PF3D7_1038000.2 (Antigen UB05) in Plasmodium falciparum

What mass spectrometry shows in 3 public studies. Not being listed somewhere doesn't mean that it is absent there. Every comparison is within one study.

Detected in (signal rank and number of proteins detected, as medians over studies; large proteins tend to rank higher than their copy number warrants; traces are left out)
  gametocytes; rank 14 of 4300 (1 study)
  cultured cells; rank 260 of 3500 (1 study)
  asexual blood stage (Plasmodium falciparum with Homo sapiens); rank 420 of 5900 (1 study)